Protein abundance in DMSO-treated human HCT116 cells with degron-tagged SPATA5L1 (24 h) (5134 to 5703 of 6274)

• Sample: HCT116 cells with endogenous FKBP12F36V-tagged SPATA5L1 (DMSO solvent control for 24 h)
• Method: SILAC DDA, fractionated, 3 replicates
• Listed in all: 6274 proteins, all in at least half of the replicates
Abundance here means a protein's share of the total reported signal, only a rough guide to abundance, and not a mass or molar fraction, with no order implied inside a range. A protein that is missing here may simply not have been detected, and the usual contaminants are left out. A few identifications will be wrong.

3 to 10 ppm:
symbol	protein
ABCA2	ATP-binding cassette sub-family A member 2
ABCD1	ATP-binding cassette sub-family D member 1
ABHD5	1-acylglycerol-3-phosphate O-acyltransferase ABHD5
ABL2	Tyrosine-protein kinase ABL2
ACAD8	Isobutyryl-CoA dehydrogenase, mitochondrial
ACD	Adrenocortical dysplasia protein homolog
ACOT8	Acyl-coenzyme A thioesterase 8
ACP6	Lysophosphatidic acid phosphatase type 6
ACTR6	Actin-related protein 6
ADAP1	Arf-GAP with dual PH domain-containing protein 1
ADGRE2	Adhesion G protein-coupled receptor E2
ADGRG1	Adhesion G-protein coupled receptor G1
AFAP1	Actin filament-associated protein 1
AGAP3	Arf-GAP with GTPase, ANK repeat and PH domain-containing protein 3
AGGF1	Angiogenic factor with G patch and FHA domains 1
AGPAT2	1-acyl-sn-glycerol-3-phosphate acyltransferase beta
AHR	Aryl hydrocarbon receptor
ALG11	GDP-Man:Man(3)GlcNAc(2)-PP-Dol alpha-1,2-mannosyltransferase
ALG5	Dolichyl-phosphate beta-glucosyltransferase
AMDHD2	N-acetylglucosamine-6-phosphate deacetylase
AMPD3	AMP deaminase 3
ANAPC5	Anaphase-promoting complex subunit 5
ANK1	Ankyrin-1
ANK3	Ankyrin-3
ANKRD11	Ankyrin repeat domain-containing protein 11
ANKRD27	Ankyrin repeat domain-containing protein 27
ANKRD52	Serine/threonine-protein phosphatase 6 regulatory ankyrin repeat subunit C
ANO1	Anoctamin-1
APLP2	Amyloid beta precursor like protein 2
APOL2	Apolipoprotein L2
APOOL	MICOS complex subunit MIC27
ARG2	Arginase-2, mitochondrial
ARHGAP5	Rho GTPase-activating protein 5
ARHGEF11	Rho guanine nucleotide exchange factor 11
ARL8A	ADP-ribosylation factor-like protein 8A
ARMC8	Armadillo repeat-containing protein 8
ARPIN	Arpin
ASAP2	Arf-GAP with SH3 domain, ANK repeat and PH domain-containing protein 2
ATF2	Cyclic AMP-dependent transcription factor ATF-2
ATG12	Ubiquitin-like protein ATG12
ATP13A3	Polyamine-transporting ATPase 13A3
ATP2A3	Sarcoplasmic/endoplasmic reticulum calcium ATPase 3
ATP6V0A2	V-type proton ATPase 116 kDa subunit a 2
ATPAF2	ATP synthase mitochondrial F1 complex assembly factor 2
AUH	Methylglutaconyl-CoA hydratase, mitochondrial
AURKA	Aurora kinase A
AXL	Tyrosine-protein kinase receptor UFO
BBX	HMG box transcription factor BBX
BCL7C	B-cell CLL/lymphoma 7 protein family member C
BCR	Breakpoint cluster region protein
BIRC2	Baculoviral IAP repeat-containing protein 2
BLOC1S4	Biogenesis of lysosome-related organelles complex 1 subunit 4
BLTP3A	Bridge-like lipid transfer protein family member 3A
BMP4	Bone morphogenetic protein 4
BNIP2	BCL2/adenovirus E1B 19 kDa protein-interacting protein 2
BOD1	Biorientation of chromosomes in cell division protein 1
BPGM	Bisphosphoglycerate mutase
BRIP1	Fanconi anemia group J protein
BRWD1	Bromodomain and WD repeat-containing protein 1
BTRC	F-box/WD repeat-containing protein 1A
C18orf32	UPF0729 protein C18orf32
C19orf47	Uncharacterized protein C19orf47
C2CD2	C2 domain-containing protein 2
C2CD2L	Phospholipid transfer protein C2CD2L
C2CD5	C2 domain-containing protein 5
C3orf38	Uncharacterized protein C3orf38
CAMK1D	Calcium/calmodulin-dependent protein kinase type 1D
CANT1	Soluble calcium-activated nucleotidase 1
CARNMT1	Carnosine N-methyltransferase
CCDC138	Coiled-coil domain-containing protein 138
CCDC97	Coiled-coil domain-containing protein 97
CD320	CD320 antigen
CD55	Complement decay-accelerating factor
CDC16	Cell division cycle protein 16 homolog
CDC42EP1	Cdc42 effector protein 1
CDCA3	Cell division cycle-associated protein 3
CDK8	Cyclin-dependent kinase 8
CEBPB	CCAAT/enhancer-binding protein beta
CEP135	Centrosomal protein of 135 kDa
CEP250	Centrosome-associated protein CEP250
CEP350	Centrosome-associated protein 350
CEP41	Centrosomal protein of 41 kDa
CEP95	Centrosomal protein of 95 kDa
CEP97	Centrosomal protein of 97 kDa
CERS4	Ceramide synthase 4
CHMP3	Charged multivesicular body protein 3
CHTF8	Chromosome transmission fidelity protein 8 homolog
CIC	Protein capicua homolog
CLCN3	H(+)/Cl(-) exchange transporter 3
CLGN	Calmegin
CMTM4	CKLF-like MARVEL transmembrane domain-containing protein 4
CMTR1	Cap-specific mRNA (nucleoside-2'-O-)-methyltransferase 1
CNKSR1	Connector enhancer of kinase suppressor of ras 1
COL12A1	Collagen alpha-1(XII) chain
COL3A1	Collagen alpha-1(III) chain
COMMD1	COMM domain-containing protein 1
COMMD3	COMM domain-containing protein 3
COMMD6	COMM domain-containing protein 6
COPRS	Coordinator of PRMT5 and differentiation stimulator
COX19	Cytochrome c oxidase assembly protein COX19
CRTC3	CREB-regulated transcription coactivator 3
CST3	Cystatin-C
CYB5R4	Cytochrome b5 reductase 4
DCAF11	DDB1- and CUL4-associated factor 11
DHRS2	Dehydrogenase/reductase SDR family member 2, mitochondrial
DHX35	Probable ATP-dependent RNA helicase DHX35
DIXDC1	Dixin
DMXL1	DmX-like protein 1
DNAJC21	DnaJ homolog subfamily C member 21
DOK1	Docking protein 1
DOP1B	Protein DOP1B
DTX2	Probable E3 ubiquitin-protein ligase DTX2
E2F3	Transcription factor E2F3
ECT2	Protein ECT2
EEF1AKMT2	EEF1A lysine methyltransferase 2
EFR3A	Protein EFR3 homolog A
EIF4E2	Eukaryotic translation initiation factor 4E type 2
ELFN2	Protein phosphatase 1 regulatory subunit 29
ELOVL1	Very long chain fatty acid elongase 1
ELP6	Elongator complex protein 6
EMC10	ER membrane protein complex subunit 10
EMC4	ER membrane protein complex subunit 4
ENPP1	Ectonucleotide pyrophosphatase/phosphodiesterase family member 1
EPHX2	Bifunctional epoxide hydrolase 2
EPN3	Epsin-3
ERCC1	DNA excision repair protein ERCC-1
ERCC4	DNA repair endonuclease XPF
FADS3	Fatty acid desaturase 3
FAM111A	Serine protease FAM111A
FAM118A	Protein FAM118A
FAM120B	Constitutive coactivator of peroxisome proliferator-activated receptor gamma
FAM83G	Protein FAM83G
FAM89A	Protein FAM89A
FAM98C	Protein FAM98C
FARS2	Phenylalanine--tRNA ligase, mitochondrial
FASTKD1	FAST kinase domain-containing protein 1, mitochondrial
FBXL6	F-box/LRR-repeat protein 6
FBXO21	F-box only protein 21
FCHSD1	F-BAR and double SH3 domains protein 1
FCSK	L-fucose kinase
FHIP1B	FHF complex subunit HOOK-interacting protein 1B
FIG4	Polyphosphoinositide phosphatase
FIGNL1	Fidgetin-like protein 1
FLVCR1	Choline/ethanolamine transporter FLVCR1
FN3K	Fructosamine-3-kinase
FNDC3A	Fibronectin type-III domain-containing protein 3A
FOXJ3	Forkhead box protein J3
FPGS	Folylpolyglutamate synthase, mitochondrial
FPGT	Fucose-1-phosphate guanylyltransferase
GALNS	N-acetylgalactosamine-6-sulfatase
GALNT2	Polypeptide N-acetylgalactosaminyltransferase 2
GALT	Galactose-1-phosphate uridylyltransferase
GEMIN8	Gem-associated protein 8
GGCX	Vitamin K-dependent gamma-carboxylase
GINS1	DNA replication complex GINS protein PSF1
GMIP	GEM-interacting protein
GNB1L	Guanine nucleotide-binding protein subunit beta-like protein 1
GOLIM4	Golgi integral membrane protein 4
GOLPH3L	Golgi phosphoprotein 3-like
GPAA1	GPI-anchor transamidase component GPAA1
GPAT3	Glycerol-3-phosphate acyltransferase 3
GPATCH1	G patch domain-containing protein 1
GPD1	Glycerol-3-phosphate dehydrogenase [NAD(+)], cytoplasmic
GPN3	GPN-loop GTPase 3
GPRC5C	G-protein coupled receptor family C group 5 member C
GPSM1	G-protein-signaling modulator 1
GPX4	Phospholipid hydroperoxide glutathione peroxidase GPX4
GTPBP6	Putative GTP-binding protein 6
H6PD	GDH/6PGL endoplasmic bifunctional protein
H7C0S8	Argininosuccinate lyase
HAUS7	HAUS augmin-like complex subunit 7
HAUS8	HAUS augmin-like complex subunit 8
HAX1	HCLS1-associated protein X-1
HDAC6	Protein deacetylase HDAC6
HECTD3	E3 ubiquitin-protein ligase HECTD3
HERC5	E3 ISG15--protein ligase HERC5
HERPUD1	Homocysteine-responsive endoplasmic reticulum-resident ubiquitin-like domain member 1 protein
HLA-E	HLA class I histocompatibility antigen, alpha chain E
HMG20A	High mobility group protein 20A
HMGN5	High mobility group nucleosome-binding domain-containing protein 5
HMGXB3	HMG domain-containing protein 3
HSPA2	Heat shock-related 70 kDa protein 2
HUS1	Checkpoint protein HUS1
IBTK	Inhibitor of Bruton tyrosine kinase
ID1	DNA-binding protein inhibitor ID-1
IFT20	Intraflagellar transport protein 20 homolog
IFT22	Intraflagellar transport protein 22 homolog
IP6K1	Inositol hexakisphosphate kinase 1
IPO13	Importin-13
IRAK1	Interleukin-1 receptor-associated kinase 1
ISCA1	Iron-sulfur cluster assembly 1 homolog, mitochondrial
ITPR2	Inositol 1,4,5-trisphosphate-gated calcium channel ITPR2
JAK1	Tyrosine-protein kinase JAK1
JMY	Junction-mediating and -regulatory protein
KANK1	KN motif and ankyrin repeat domain-containing protein 1
KANSL3	KAT8 regulatory NSL complex subunit 3
KAT8	Histone acetyltransferase KAT8
KCTD14	BTB/POZ domain-containing protein KCTD14
KDM1B	Lysine-specific histone demethylase 2
KDM3A	Lysine-specific demethylase 3A
KIAA1191	Putative monooxygenase p33MONOX
KLF16	Krueppel-like factor 16
KLHDC4	Kelch domain-containing protein 4
KMT2D	Histone-lysine N-methyltransferase 2D
KNTC1	Kinetochore-associated protein 1
LACTB	Serine beta-lactamase-like protein LACTB, mitochondrial
LAMTOR2	Ragulator complex protein LAMTOR2
LCMT2	tRNA wybutosine-synthesizing protein 4
LCOR	Ligand-dependent corepressor
LENG1	Leukocyte receptor cluster member 1
LGALS8	Galectin-8
LNX2	Ligand of Numb protein X 2
LPCAT4	Lysophospholipid acyltransferase LPCAT4
LRCH1	Leucine-rich repeat and calponin homology domain-containing protein 1
LYRM2	LYR motif-containing protein 2
LYSMD2	LysM and putative peptidoglycan-binding domain-containing protein 2
LZTR1	Leucine-zipper-like transcriptional regulator 1
LZTS2	Leucine zipper putative tumor suppressor 2
MACO1	Macoilin
MAD2L1BP	MAD2L1-binding protein
MADD	MAP kinase-activating death domain protein
MAF1	Repressor of RNA polymerase III transcription MAF1 homolog
MAGED1	Melanoma-associated antigen D1
MAP2	Microtubule-associated protein 2
MAPK9	Mitogen-activated protein kinase 9
MBP	Myelin basic protein
MCC	Colorectal mutant cancer protein
MCL1	Induced myeloid leukemia cell differentiation protein Mcl-1
MCRIP2	MAPK regulated corepressor interacting protein 2
MED11	Mediator of RNA polymerase II transcription subunit 11
MED19	Mediator of RNA polymerase II transcription subunit 19
METTL2A	tRNA N(3)-cytidine methyltransferase METTL2A
METTL5	rRNA N(6)-adenosine-methyltransferase METTL5
MFN1	Mitofusin-1
MGA	MAX gene-associated protein
MGRN1	E3 ubiquitin-protein ligase MGRN1
MGST3	Glutathione S-transferase 3, mitochondrial
MICAL3	[F-actin]-monooxygenase MICAL3
MICU1	Calcium uptake protein 1, mitochondrial
MIF4GD	MIF4G domain-containing protein
MKNK1	MAP kinase-interacting serine/threonine-protein kinase 1
MLKL	Mixed lineage kinase domain-like protein
MLLT1	Protein ENL
MLX	Max-like protein X
MLXIP	MLX-interacting protein
MOCS2	Molybdopterin synthase catalytic subunit
MPG	DNA-3-methyladenine glycosylase
MPP1	55 kDa erythrocyte membrane protein
MRM2	rRNA methyltransferase 2, mitochondrial
MSL1	Male-specific lethal 1 homolog
MT-ND4	NADH-ubiquinone oxidoreductase chain 4
MTFR1L	Mitochondrial fission regulator 1-like
MTG2	Mitochondrial ribosome-associated GTPase 2
MTMR6	Phosphatidylinositol-3,5-bisphosphate 3-phosphatase MTMR6
MYL6B	Myosin light chain 6B
MYO19	Unconventional myosin-XIX
NAA38	N-alpha-acetyltransferase 38, NatC auxiliary subunit
NBN	Nibrin
NCAM1	Neural cell adhesion molecule 1
NCOA2	Nuclear receptor coactivator 2
NCOA7	Nuclear receptor coactivator 7
NDUFAF5	Arginine-hydroxylase NDUFAF5, mitochondrial
NDUFAF6	NADH dehydrogenase (ubiquinone) complex I, assembly factor 6
NECTIN3	Nectin-3
NEIL2	Endonuclease 8-like 2
NEK4	Serine/threonine-protein kinase Nek4
NES	Nestin
NF2	Merlin
NFIX	Nuclear factor 1 X-type
NFKBIE	NF-kappa-B inhibitor epsilon
NGFR	Tumor necrosis factor receptor superfamily member 16
NHEJ1	Non-homologous end-joining factor 1
NHSL1	NHS-like protein 1
NOL12	Nucleolar protein 12
NR2C2	Nuclear receptor subfamily 2 group C member 2
NRGN	Neurogranin
NSD2	Histone-lysine N-methyltransferase NSD2
NSUN6	tRNA (cytosine(72)-C(5))-methyltransferase NSUN6
NT5DC3	5'-nucleotidase domain-containing protein 3
NUDT16	U8 snoRNA-decapping enzyme
NUDT6	Nucleoside diphosphate-linked moiety X motif 6
NUF2	Kinetochore protein Nuf2
NUFIP1	FMR1-interacting protein NUFIP1
NXT1	NTF2-related export protein 1
OBSCN	Obscurin
OGFOD2	2-oxoglutarate and iron-dependent oxygenase domain-containing protein 2
ORC6	Origin recognition complex subunit 6
OTUB2	Ubiquitin thioesterase OTUB2
OTUD7B	OTU domain-containing protein 7B
PACSIN1	Protein kinase C and casein kinase substrate in neurons protein 1
PALS1	Protein PALS1
PARVB	Beta-parvin
PCGF6	Polycomb group RING finger protein 6
PDK1	[Pyruvate dehydrogenase (acetyl-transferring)] kinase isozyme 1, mitochondrial
PDPK1/PDPK2P	3-phosphoinositide-dependent protein kinase 1
PHF8	Histone lysine demethylase PHF8
PHKA2	Phosphorylase b kinase regulatory subunit alpha, liver isoform
PIAS2	E3 SUMO-protein ligase PIAS2
PIKFYVE	1-phosphatidylinositol 3-phosphate 5-kinase
PITPNM1	Membrane-associated phosphatidylinositol transfer protein 1
PLAUR	Urokinase plasminogen activator surface receptor
PLEK2	Pleckstrin-2
PLEKHA5	Pleckstrin homology domain-containing family A member 5
PLEKHA6	Pleckstrin homology domain-containing family A member 6
PLEKHH3	Pleckstrin homology domain-containing family H member 3
POLR2F	DNA-directed RNA polymerases I, II, and III subunit RPABC2
POLR2M	DNA-directed RNA polymerase II subunit GRINL1A
POLR3E	DNA-directed RNA polymerase III subunit RPC5
POM121	Nuclear envelope pore membrane protein POM 121
POP5	Ribonuclease P/MRP protein subunit POP5
PPIL2	RING-type E3 ubiquitin-protein ligase PPIL2
PPP1CC	Serine/threonine-protein phosphatase PP1-gamma catalytic subunit
PPP1R35	Protein phosphatase 1 regulatory subunit 35
PPTC7	Protein phosphatase PTC7 homolog
PRKRIP1	PRKR-interacting protein 1
PRMT7	Protein arginine N-methyltransferase 7
PRR14L	Protein PRR14L
PSEN1	Presenilin-1
PTPRK	Receptor-type tyrosine-protein phosphatase kappa
PUSL1	tRNA pseudouridine synthase-like 1
PYGO2	Pygopus homolog 2
QSER1	Glutamine and serine-rich protein 1
RAB33B	Ras-related protein Rab-33B
RAB3A	Ras-related protein Rab-3A
RAB3B	Ras-related protein Rab-3B
RAB43	Ras-related protein Rab-43
RABGAP1L	Rab GTPase-activating protein 1-like
RAF1	RAF proto-oncogene serine/threonine-protein kinase
RAI1	Retinoic acid-induced protein 1
RAP2A	Ras-related protein Rap-2a
RAPGEF6	Rap guanine nucleotide exchange factor 6
RASA3	Ras GTPase-activating protein 3
RASAL1	RasGAP-activating-like protein 1
RBCK1	RanBP-type and C3HC4-type zinc finger-containing protein 1
RBM47	RNA-binding protein 47
RBMS1	RNA-binding motif, single-stranded-interacting protein 1
RBPMS2	RNA-binding protein with multiple splicing 2
RCOR3	REST corepressor 3
REEP3	Receptor expression-enhancing protein 3
RETREG2	Reticulophagy regulator 2
RFLNB	Refilin-B
RIGI	Antiviral innate immune response receptor RIG-I
RILPL1	RILP-like protein 1
RNF13	E3 ubiquitin-protein ligase RNF13
RNF14	E3 ubiquitin-protein ligase RNF14
RNF169	E3 ubiquitin-protein ligase RNF169
RNF220	E3 ubiquitin-protein ligase RNF220
RNF41	E3 ubiquitin-protein ligase NRDP1
RNF7	RING-box protein 2
RPAP2	Putative RNA polymerase II subunit B1 CTD phosphatase RPAP2
RPP25	Ribonuclease P protein subunit p25
RTN4IP1	NAD(P)H oxidoreductase RTN4IP1, mitochondrial
RTN4RL2	Reticulon-4 receptor-like 2
SASS6	Spindle assembly abnormal protein 6 homolog
SCAND1	SCAN domain-containing protein 1
SDHAF2	Succinate dehydrogenase assembly factor 2, mitochondrial
SDHAF3	Succinate dehydrogenase assembly factor 3, mitochondrial
SELENOM	Selenoprotein M
SELENOS	Selenoprotein S
SENP3	Sentrin-specific protease 3
SERPINE2	Glia-derived nexin
SESN2	Sestrin-2
SETX	Probable helicase senataxin
SFXN2	Sideroflexin-2
SGPP1	Sphingosine-1-phosphate phosphatase 1
SHKBP1	SH3KBP1-binding protein 1
SHROOM2	Protein Shroom2
SIGIRR	Single Ig IL-1-related receptor
SIKE1	Suppressor of IKBKE 1
SINHCAF	SIN3-HDAC complex-associated factor
SIRT2	NAD-dependent protein deacetylase sirtuin-2
SKI	Ski oncogene
SLC12A9	Solute carrier family 12 member 9
SLC17A5	Sialin
SLC26A6	Solute carrier family 26 member 6
SLC30A6	Zinc transporter 6
SLC39A11	Zinc transporter ZIP11
SLC5A3	Sodium/myo-inositol cotransporter
SLC9A6	Sodium/hydrogen exchanger
SMARCAL1	SWI/SNF-related matrix-associated actin-dependent regulator of chromatin subfamily A-like protein 1
SMIM13	Small integral membrane protein 13
SMIM20	Small integral membrane protein 20
SNCA	Alpha-synuclein
SNX7	Sorting nexin-7
SORBS1	Sorbin and SH3 domain-containing protein 1
SOS1	Son of sevenless homolog 1
SPATA20	Spermatogenesis-associated protein 20
SPG21	Maspardin
SPPL2A	Signal peptide peptidase-like 2A
SPTA1	Spectrin alpha chain, erythrocytic 1
SSX2IP	Afadin- and alpha-actinin-binding protein
STARD10	START domain-containing protein 10
STAT2	Signal transducer and activator of transcription 2
STMN3	Stathmin-3
STX16	Syntaxin-16
SUFU	Suppressor of fused homolog
SUGCT	Succinyl-CoA:glutarate CoA-transferase
SULT2B1	Sulfotransferase 2B1
SUPT7L	STAGA complex 65 subunit gamma
SYVN1	E3 ubiquitin-protein ligase synoviolin
TAF1	Transcription initiation factor TFIID subunit 1
TANGO6	Transport and Golgi organization protein 6 homolog
TAOK3	Serine/threonine-protein kinase TAO3
TBC1D1	TBC1 domain family member 1
TBC1D22A	TBC1 domain family member 22A
TBC1D23	TBC1 domain family member 23
TBC1D3F/TBC1D3/TBC1D3C/…	TBC1 domain family member 3F
TCF12	Transcription factor 12
TEFM	Transcription elongation factor, mitochondrial
TESC	Calcineurin B homologous protein 3
TFAP2E	Transcription factor AP-2-epsilon
TGIF1	Homeobox protein TGIF1
TGOLN2	Trans-Golgi network integral membrane protein 2
TGS1	Trimethylguanosine synthase
THAP4	Peroxynitrite isomerase THAP4
THEMIS2	Protein THEMIS2
TIMM10B	Mitochondrial import inner membrane translocase subunit Tim10 B
TMEM106B	Transmembrane protein 106B
TMEM132A	Transmembrane protein 132A
TMEM161A	Transmembrane protein 161A
TMEM192	Transmembrane protein 192
TMEM237	Transmembrane protein 237
TMOD2	Tropomodulin-2
TMT1B	Thiol S-methyltransferase TMT1B
TNKS2	Poly [ADP-ribose] polymerase tankyrase-2
TNRC6A	Trinucleotide repeat-containing gene 6A protein
TP53I11	Tumor protein p53-inducible protein 11
TPRG1L	Tumor protein p63-regulated gene 1-like protein
TRABD	TraB domain-containing protein
TRAPPC10	Trafficking protein particle complex subunit 10
TRAPPC5	Trafficking protein particle complex subunit 5
TRIB1	Tribbles homolog 1
TRIM16	Tripartite motif-containing protein 16
TRIO	Triple functional domain protein
TRNAU1AP	tRNA selenocysteine 1-associated protein 1
TSEN15	tRNA-splicing endonuclease subunit Sen15
TSEN2	tRNA-splicing endonuclease subunit Sen2
TTF2	Transcription termination factor 2
TUBB1	Tubulin beta-1 chain
TUFT1	Tuftelin
TUT4	Terminal uridylyltransferase 4
UBAC1	Ubiquitin-associated domain-containing protein 1
UNC119	Protein unc-119 homolog A
USP24	Ubiquitin carboxyl-terminal hydrolase 24
USP28	Ubiquitin carboxyl-terminal hydrolase 28
USP30	Ubiquitin carboxyl-terminal hydrolase 30
USP32	Ubiquitin carboxyl-terminal hydrolase 32
USP4	Ubiquitin carboxyl-terminal hydrolase 4
UVSSA	UV-stimulated scaffold protein A
VMA12	Vacuolar ATPase assembly protein VMA12
VPS35L	VPS35 endosomal protein-sorting factor-like
VPS37C	Vacuolar protein sorting-associated protein 37C
VPS52	Vacuolar protein sorting-associated protein 52 homolog
VPS53	Vacuolar protein sorting-associated protein 53 homolog
VRK3	Serine/threonine-protein kinase VRK3
VSIR	V-type immunoglobulin domain-containing suppressor of T-cell activation
WARS2	Tryptophan--tRNA ligase, mitochondrial
WDCP	WD repeat and coiled-coil-containing protein
WDR37	WD repeat-containing protein 37
WDR47	WD repeat-containing protein 47
WDSUB1	WD repeat, SAM and U-box domain-containing protein 1
WIPI2	WD repeat domain phosphoinositide-interacting protein 2
WLS	Protein wntless homolog
WWP2	NEDD4-like E3 ubiquitin-protein ligase WWP2
XRCC3	DNA repair protein XRCC3
YIPF4	Protein YIPF4
YJU2B	Probable splicing factor YJU2B
YY2	Transcription factor YY2
ZBTB10	Zinc finger and BTB domain-containing protein 10
ZBTB7B	Zinc finger and BTB domain-containing protein 7B
ZBTB9	Zinc finger and BTB domain-containing protein 9
ZCCHC10	Zinc finger CCHC domain-containing protein 10
ZCCHC3	Zinc finger CCHC domain-containing protein 3
ZCCHC7	Zinc finger CCHC domain-containing protein 7
ZCCHC9	Zinc finger CCHC domain-containing protein 9
ZDHHC20	Palmitoyltransferase ZDHHC20
ZFP36L1	mRNA decay activator protein ZFP36L1
ZFYVE9	Zinc finger FYVE domain-containing protein 9
ZHX2	Zinc fingers and homeoboxes protein 2
ZKSCAN8	Zinc finger protein with KRAB and SCAN domains 8
ZMYM1	Zinc finger MYM-type protein 1
ZNF131	Zinc finger protein 131
ZNF281	Zinc finger protein 281
ZNF354A/ZNF354B	Zinc finger protein 354A
ZNHIT3	Zinc finger HIT domain-containing protein 3
ZWINT	Outer kinetochore KNL1 complex subunit ZWINT

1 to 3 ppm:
gene name	protein name
ADAM15	Disintegrin and metalloproteinase domain-containing protein 15
AEBP2	Zinc finger protein AEBP2
AGO3	Protein argonaute-3
ANGEL1	Protein angel homolog 1
ANKRD16	Ankyrin repeat domain-containing protein 16
ANKRD36C	Ankyrin repeat domain-containing protein 36C
AP4E1	AP-4 complex subunit epsilon-1
ARID4A	AT-rich interactive domain-containing protein 4A
ARNT	Aryl hydrocarbon receptor nuclear translocator
ATG101	Autophagy-related protein 101
BCAS4	Breast carcinoma-amplified sequence 4
CAMKK2	Calcium/calmodulin-dependent protein kinase kinase 2
CCDC127	Coiled-coil domain-containing protein 127
CDK5RAP2	CDK5 regulatory subunit-associated protein 2
CEP89	Centrosomal protein of 89 kDa
CERS6	Ceramide synthase 6
CYBC1	Cytochrome b-245 chaperone 1
DAGLB	Diacylglycerol lipase-beta
DBNDD1	Dysbindin domain-containing protein 1
DNAAF2	Protein kintoun
DNAH1	Dynein axonemal heavy chain 1
DPYSL4	Dihydropyrimidinase-related protein 4
DYM	Dymeclin
EP300	Histone acetyltransferase p300
F2RL1	Proteinase-activated receptor 2
FAM168A	Protein FAM168A
GCHFR	GTP cyclohydrolase 1 feedback regulatory protein
GMNN	Geminin
GNPDA2	Glucosamine-6-phosphate deaminase 2
GRK6	G protein-coupled receptor kinase 6
HACL1	2-hydroxyacyl-CoA lyase 1
HPS3	BLOC-2 complex member HPS3
IRF6	Interferon regulatory factor 6
KIF20B	Kinesin-like protein KIF20B
KIF5C	Kinesin heavy chain isoform 5C
LIG4	DNA ligase 4
MAML1	Mastermind-like protein 1
MAP3K20	Mitogen-activated protein kinase kinase kinase 20
MAPRE3	Microtubule-associated protein RP/EB family member 3
MARVELD3	MARVEL domain-containing protein 3
MFGE8	Lactadherin
MGMT	Methylated-DNA--protein-cysteine methyltransferase
MLPH	Melanophilin
MTF2	Metal-response element-binding transcription factor 2
NAT14	Probable N-acetyltransferase 14
NBR1	Next to BRCA1 gene 1 protein
NECTIN1	Nectin-1
NEU1	Sialidase-1
NGLY1	N-glycanase 1
NKIRAS2	NF-kappa-B inhibitor-interacting Ras-like protein 2
NT5DC2	5'-nucleotidase domain-containing protein 2
PKMYT1	Membrane-associated tyrosine- and threonine-specific cdc2-inhibitory kinase
PKN3	Serine/threonine-protein kinase N3
PPP4R3B	Serine/threonine-protein phosphatase 4 regulatory subunit 3B
PRDM10	PR domain zinc finger protein 10
PTGES	Prostaglandin E synthase
PXDNL	Probable oxidoreductase PXDNL
RAB27B	Ras-related protein Rab-27B
RABAC1	Prenylated Rab acceptor protein 1
RB1CC1	RB1-inducible coiled-coil protein 1
RNF138	E3 ubiquitin-protein ligase RNF138
RXRA	Retinoic acid receptor RXR-alpha
SCYL3	Protein-associating with the carboxyl-terminal domain of ezrin
SHARPIN	Sharpin
SLC35A1	CMP-sialic acid transporter
SMG6	Telomerase-binding protein EST1A
SMOX	Spermine oxidase
SPIRE1	Protein spire homolog 1
TMCC3	Transmembrane and coiled-coil domain protein 3
TNFAIP8	Tumor necrosis factor alpha-induced protein 8
TRAF7	E3 ubiquitin-protein ligase TRAF7
TRIM5	Tripartite motif-containing protein 5
TXNDC15	Thioredoxin domain-containing protein 15
UBE2B	Ubiquitin-conjugating enzyme E2 B
UBE2E2	Ubiquitin-conjugating enzyme E2 E2
UBE2L6	Ubiquitin/ISG15-conjugating enzyme E2 L6
UBXN8	UBX domain-containing protein 8
UGGT2	UDP-glucose:glycoprotein glucosyltransferase 2
UMAD1	UBAP1-MVB12-associated (UMA)-domain containing protein 1
UNC5B	Netrin receptor UNC5B
URGCP	Up-regulator of cell proliferation
VPS72	Vacuolar protein sorting-associated protein 72 homolog
WDR7	WD repeat-containing protein 7
ZNF195	Zinc finger protein 195